## Protein composition of pericentric heterochromatin isolated from mouse brain [1-236 of 2835]

Pericentric heterochromatin is the compact, transcriptionally silent chromatin built on major satellite repeats flanking mouse centromeres; in interphase it gathers into DAPI-bright chromocenters. Here it was isolated from purified brain nuclei of 3-month-old C57BL/6 mice by a series of sucrose gradient centrifugations. The procedure uses no antibodies or affinity steps, but nearby nuclear envelope and nucleolar material can co-purify.

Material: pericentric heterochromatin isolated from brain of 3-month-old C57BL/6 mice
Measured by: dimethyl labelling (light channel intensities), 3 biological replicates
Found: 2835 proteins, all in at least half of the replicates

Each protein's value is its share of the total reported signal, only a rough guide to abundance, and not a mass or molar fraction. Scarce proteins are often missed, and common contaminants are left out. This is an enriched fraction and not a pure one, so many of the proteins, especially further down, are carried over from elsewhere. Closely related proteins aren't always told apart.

| rank | gene | amount (ppm) | known location |
| --- | --- | --- | --- |
| 1 | H3-3a/H3-5 | 43000 | nucleus and chromosome |
| 2 | H2bc18/H2bc4/H2bc9/… | 29000 | nucleus and chromosome |
| 3 | Lmnb1 | 29000 | nucleus |
| 4 | Lmnb2 | 27000 | nucleus |
| 5 | Lmna | 26000 | nucleus and nucleoplasm |
| 6 | H4c1 | 25000 | nucleus and chromosome |
| 7 | Sfpq | 23000 | nucleus and cytoplasm |
| 8 | Hnrnpm | 19000 | nucleus |
| 9 | Nono | 16000 | nucleus and nucleolus |
| 10 | Hnrnpl | 16000 |  |
| 11 | Hnrnpu | 15000 | nucleus and chromosome |
| 12 | Ddx5 | 14000 | nucleus and nucleolus |
| 13 | H2ax | 14000 | nucleus and chromosome |
| 14 | Matr3 | 13000 | nucleus |
| 15 | H1-2 | 12000 | nucleus and chromosome |
| 16 | Hnrnpa3 | 11000 | nucleus |
| 17 | Mbp | 11000 | myelin membrane and cytoplasm |
| 18 | Hnrnpa2b1 | 9900 | nucleus and nucleoplasm |
| 19 | Hnrnpa0 | 8600 | nucleus |
| 20 | Npm1 | 8300 | nucleus and nucleolus |
| 21 | Rbmxl1 | 8200 | nucleus |
| 22 | Mecp2 | 8100 | nucleus |
| 23 | Pspc1 | 8000 | nucleus and nucleolus |
| 24 | Myef2 | 7800 | nucleus |
| 25 | Hnrnpd | 7600 | nucleus and cytoplasm |
| 26 | Hp1bp3 | 7400 | nucleus and chromosome |
| 27 | Hnrnpr | 7300 |  |
| 28 | Camk2a | 7200 | cytoplasm and synapse |
| 29 | Ilf3 | 6800 | nucleus and nucleolus |
| 30 | Ncl | 6600 | nucleus and nucleolus |
| 31 | Actg1 | 6400 | cytoplasm and cytoskeleton |
| 32 | Macroh2a1 | 6400 | nucleus and chromosome |
| 33 | Hnrnpa1 | 6300 | nucleus and cytoplasm |
| 34 | Khdrbs1 | 5600 | nucleus and cytoplasm |
| 35 | Rps27a | 5500 | cytoplasm and nucleus |
| 36 | Psip1 | 5300 | nucleus |
| 37 | Snrnp200 | 5300 | nucleus |
| 38 | H1-0 | 5200 | nucleus and chromosome |
| 39 | Prpf8 | 5200 | nucleus |
| 40 | Tubb4a | 4900 | cytoplasm and cytoskeleton |
| 41 | Hnrnpul2 | 4800 | nucleus |
| 42 | Ddx17 | 4600 | nucleus and nucleolus |
| 43 | Rbm14 | 4300 | nucleus and nucleolus |
| 44 | Hspa8 | 4300 | cytoplasm and melanosome |
| 45 | Ranbp2 | 4200 | nucleus and nuclear pore complex |
| 46 | Trim28 | 4200 | nucleus |
| 47 | Elavl1 | 4000 | cytoplasm and nucleus |
| 48 | Ilf2 | 3800 | nucleus and nucleolus |
| 49 | H2az2/H2az1 | 3800 | nucleus and chromosome |
| 50 | Macroh2a2 | 3500 | nucleus and chromosome |
| 51 | Elavl4 | 3400 | cytoplasm and perikaryon |
| 52 | Eftud2 | 3400 | nucleus |
| 53 | Snrnp70 | 3400 | nucleus and nucleoplasm |
| 54 | Tuba4a | 3200 | cytoplasm and cytoskeleton |
| 55 | Snrpg | 3200 | cytoplasm and cytosol |
| 56 | Numa1 | 3000 | nucleus and nucleoplasm |
| 57 | Camk2b | 3000 | cytoplasm and cytoskeleton |
| 58 | Zfr | 2900 | nucleus and cytoplasm |
| 59 | Hnrnpk | 2800 | cytoplasm and nucleus |
| 60 | Snrpd2 | 2800 | cytoplasm and cytosol |
| 61 | Erh | 2800 | nucleus |
| 62 | Tpr | 2800 | nucleus and nuclear pore complex |
| 63 | H1-4 | 2800 | nucleus and chromosome |
| 64 | Chd4 | 2800 | nucleus and cytoplasm |
| 65 | Smarcc2 | 2800 | nucleus |
| 66 | Sf3b3 | 2800 | nucleus |
| 67 | H1-5 | 2700 | nucleus and chromosome |
| 68 | Top2b | 2700 | nucleus and nucleolus |
| 69 | Cenpv | 2500 | chromosome and centromere |
| 70 | Prpf19 | 2500 | nucleus and nucleoplasm |
| 71 | Nup210 | 2400 | nucleus and nuclear pore complex |
| 72 | Fus | 2400 | nucleus |
| 73 | Khdrbs3 | 2400 | nucleus |
| 74 | Ptbp2 | 2400 | nucleus |
| 75 | Ssb | 2300 | nucleus |
| 76 | Nefm | 2300 | cytoplasm and cytoskeleton |
| 77 | Calm3/Calm2/Calm1 | 2300 | cytoplasm and cytoskeleton |
| 78 | Snrpn/Snrpb | 2300 | nucleus |
| 79 | Erlin2 | 2300 | endoplasmic reticulum |
| 80 | Sf3b1 | 2300 | nucleus |
| 81 | Nup93 | 2200 | nucleus and nuclear pore complex |
| 82 | Banf1 | 2200 | nucleus and chromosome |
| 83 | Eef1a2 | 2200 | endoplasmic reticulum |
| 84 | Nup98 | 2200 | nucleus and nuclear pore complex |
| 85 | Sugp2 | 2100 | nucleus |
| 86 | Raly | 2100 | nucleus |
| 87 | Thrap3 | 2100 | nucleus and nucleoplasm |
| 88 | Ruvbl2 | 2000 | nucleus and nucleoplasm |
| 89 | Ralyl | 2000 |  |
| 90 | Rps3a | 1900 | cytoplasm and nucleus |
| 91 | Son | 1900 | nucleus |
| 92 | Smc3 | 1900 | nucleus and chromosome |
| 93 | Rbbp4 | 1800 | nucleus and chromosome |
| 94 | Sf3b2 | 1800 | nucleus |
| 95 | Eif4a3 | 1800 | nucleus and cytoplasm |
| 96 | Smc1a | 1800 | nucleus and chromosome |
| 97 | H2ac21 | 1800 | nucleus and chromosome |
| 98 | Hnrnph2 | 1800 | nucleus and nucleoplasm |
| 99 | Rps3 | 1700 | cytoplasm and nucleus |
| 100 | Alyref | 1700 | nucleus and cytoplasm |
| 101 | Nefl | 1700 | cell projection and axon |
| 102 | Rps4x | 1700 | cytoplasm and nucleus |
| 103 | Actl6b | 1700 | nucleus |
| 104 | Ylpm1 | 1700 | nucleus |
| 105 | H2bu2/H2bc26 | 1600 | nucleus and chromosome |
| 106 | Top1 | 1600 | nucleus and nucleolus |
| 107 | Tmpo | 1600 | nucleus and chromosome |
| 108 | Rpl5 | 1600 | cytoplasm and nucleus |
| 109 | Nup205 | 1600 |  |
| 110 | Hdac2 | 1600 | nucleus and cytoplasm |
| 111 | Srrm2 | 1500 | nucleus |
| 112 | Rps7 | 1500 | cytoplasm and cytoskeleton |
| 113 | Bclaf1 | 1500 | cytoplasm and nucleus |
| 114 | Rpsa | 1500 | cell membrane and cytoplasm |
| 115 | Nup133 | 1500 | nucleus and nuclear pore complex |
| 116 | Tardbp | 1500 | nucleus and cytoplasm |
| 117 | Rps2 | 1500 | cytoplasm and nucleus |
| 118 | Celf2 | 1500 | nucleus and cytoplasm |
| 119 | Ncoa5 | 1400 | nucleus |
| 120 | Nup54 | 1400 | nucleus and nuclear pore complex |
| 121 | Ddx3x | 1400 | cell membrane and nucleus |
| 122 | Ruvbl1 | 1400 | nucleus and nucleoplasm |
| 123 | Tubb4b | 1400 | cytoplasm and cytoskeleton |
| 124 | Rbfox2 | 1400 | nucleus and cytoplasm |
| 125 | Tuba1a/Tuba3a | 1400 | cytoplasm and cytoskeleton |
| 126 | Syncrip | 1400 | nucleus and nucleoplasm |
| 127 | Syne1 | 1400 | nucleus and cytoplasm |
| 128 | Smarca5 | 1400 | nucleus and chromosome |
| 129 | Snrpd1 | 1400 | cytoplasm and cytosol |
| 130 | Rpl7a | 1300 | cytoplasm |
| 131 | Safb | 1300 | nucleus |
| 132 | Dhx15 | 1300 | nucleus and nucleolus |
| 133 | Glyr1 | 1300 | nucleus and chromosome |
| 134 | H3c2 | 1300 | nucleus and chromosome |
| 135 | Supt16h | 1300 | nucleus and chromosome |
| 136 | Kpnb1 | 1300 | cytoplasm and nucleus |
| 137 | Nsf | 1300 | cytoplasm |
| 138 | Tubb5 | 1300 | cytoplasm and cytoskeleton |
| 139 | Rbm39 | 1200 | nucleus |
| 140 | Rpl23 | 1200 | cytoplasm |
| 141 | Atrx | 1200 | nucleus and chromosome |
| 142 | Dek | 1200 | nucleus |
| 143 | Znf326 | 1200 | nucleus |
| 144 | Atp5f1b | 1200 | mitochondrion |
| 145 | Rpl6 | 1200 | cytoplasm and cytosol |
| 146 | Nup155 | 1100 | nucleus and nuclear pore complex |
| 147 | Strbp | 1100 | cytoplasm and cytoskeleton |
| 148 | Rpl23a | 1100 | cytoplasm and nucleus |
| 149 | Ckmt1 | 1100 | mitochondrion |
| 150 | H2ac20/Hist2h2aa1 | 1100 | nucleus and chromosome |
| 151 | Sltm | 1100 | nucleus |
| 152 | Elavl3 | 1100 |  |
| 153 | Rpl18 | 1100 | cytoplasm and cytosol |
| 154 | Znf638 | 1100 | nucleus |
| 155 | Rack1 | 1100 | cell membrane and cytoplasm |
| 156 | Rpl11 | 1100 | nucleus and nucleolus |
| 157 | Hmgb1 | 1100 | nucleus and cytoplasm |
| 158 | Rpl10/Rpl10l | 1100 | cytoplasm |
| 159 | Snrpd3 | 1100 | cytoplasm and cytosol |
| 160 | Snrpa1 | 1100 | nucleus |
| 161 | Rpl3 | 1100 | nucleus and nucleolus |
| 162 | Ssrp1 | 1100 | nucleus and chromosome |
| 163 | Ddx23 | 1100 |  |
| 164 | Nup62 | 1100 | nucleus and nuclear pore complex |
| 165 | Snrnp40 | 1000 | nucleus |
| 166 | Rangap1 | 1000 | cytoplasm and nucleus |
| 167 | Pnn | 1000 | nucleus and cell junction |
| 168 | Nup160 | 1000 | nucleus and nuclear pore complex |
| 169 | Rpl8 | 1000 | cytoplasm |
| 170 | Hnrnpdl | 1000 |  |
| 171 | Dynll2 | 1000 | cytoplasm and cytoskeleton |
| 172 | Smarca4 | 1000 | nucleus |
| 173 | Hspa5 | 990 | endoplasmic reticulum and melanosome |
| 174 | Rnps1 | 980 | nucleus and cytoplasm |
| 175 | Pds5b | 980 | nucleus |
| 176 | Rps19 | 980 | cytoplasm and nucleus |
| 177 | Nup107 | 980 | nucleus and nuclear pore complex |
| 178 | Ina | 970 |  |
| 179 | Rpl31 | 940 | cytoplasm |
| 180 | Ckb | 940 | cytoplasm and cytosol |
| 181 | Baz1b | 940 | nucleus |
| 182 | Rpn1 | 940 | endoplasmic reticulum |
| 183 | Cox5a | 930 | mitochondrion |
| 184 | Cmas | 920 | nucleus |
| 185 | Cdc5l | 910 | nucleus and cytoplasm |
| 186 | Hdgfl3 | 910 | nucleus |
| 187 | Nup35 | 900 | nucleus and nuclear pore complex |
| 188 | Tcerg1 | 880 | nucleus |
| 189 | Cstf2 | 880 | nucleus |
| 190 | Ap2a1 | 880 | cell membrane and membrane |
| 191 | Ddb1 | 870 | cytoplasm and nucleus |
| 192 | Ran | 860 | nucleus and cytoplasm |
| 193 | Rplp0 | 860 | nucleus and cytoplasm |
| 194 | Rps12 | 850 | nucleus and nucleolus |
| 195 | Akap8l | 840 | nucleus and pml body |
| 196 | Smchd1 | 840 | chromosome |
| 197 | Rps16 | 840 | cytoplasm and nucleus |
| 198 | Rps18 | 840 | cytoplasm |
| 199 | Luc7l2 | 840 | nucleus and nucleoplasm |
| 200 | Rpl13 | 840 | cytoplasm |
| 201 | Smarce1 | 830 | nucleus |
| 202 | Snrpf | 830 | cytoplasm and cytosol |
| 203 | Prpf4 | 830 | nucleus |
| 204 | Snd1 | 820 | cytoplasm and nucleus |
| 205 | Rpl7 | 820 | cytoplasm |
| 206 | Rae1 | 820 | cytoplasm and nucleus |
| 207 | Ap2b1 | 810 | cell membrane and membrane |
| 208 | Atp2a2 | 810 | endoplasmic reticulum and sarcoplasmic reticulum membrane |
| 209 | Rpl26 | 800 | cytoplasm |
| 210 | Pbrm1 | 800 | nucleus |
| 211 | Arglu1 | 800 | nucleus and chromosome |
| 212 | Rps17 | 800 | cytoplasm and nucleus |
| 213 | Prpf6 | 790 | nucleus and nucleoplasm |
| 214 | Eef1g | 790 |  |
| 215 | Rpl21 | 790 | cytoplasm and cytosol |
| 216 | Rps25 | 770 | cytoplasm |
| 217 | Smu1 | 770 | cytoplasm and nucleus |
| 218 | Rpl13a | 760 | cytoplasm |
| 219 | Rtcb | 760 | nucleus and cytoplasm |
| 220 | Rpl4 | 760 | cytoplasm |
| 221 | Hnrnpf | 760 | nucleus and nucleoplasm |
| 222 | Camk4 | 760 | cytoplasm and nucleus |
| 223 | Rpl9 | 760 | cytoplasm |
| 224 | Sptan1 | 750 | cytoplasm and cytoskeleton |
| 225 | Cbx5 | 750 | nucleus and chromosome |
| 226 | Rbmx | 750 | nucleus |
| 227 | Sf3a1 | 740 | nucleus |
| 228 | Mta1 | 740 |  |
| 229 | Rps9 | 730 | cytoplasm and nucleus |
| 230 | Mybbp1a | 730 | nucleus and nucleolus |
| 231 | Myo5a | 730 |  |
| 232 | Polr2a | 710 | nucleus and cytoplasm |
| 233 | Celf1 | 710 | nucleus and cytoplasm |
| 234 | Sf3a3 | 710 | nucleus |
| 235 | Nxf1 | 710 | nucleus and nucleoplasm |
| 236 | Rpl15 | 700 | cytoplasm |

Core histones and the nuclear lamins lead the list, and the methyl-CpG-binding protein MeCP2, HP1-binding protein 3 and macroH2A variants are among the more abundant proteins, as expected for methylated, compact chromatin in neurons. Paraspeckle and splicing proteins such as SFPQ, NONO and PSPC1 also remain abundant, so the fraction is enriched rather than pure. CaMKII alpha, a cytoplasmic neuronal kinase, points to some carry-over from the homogenate.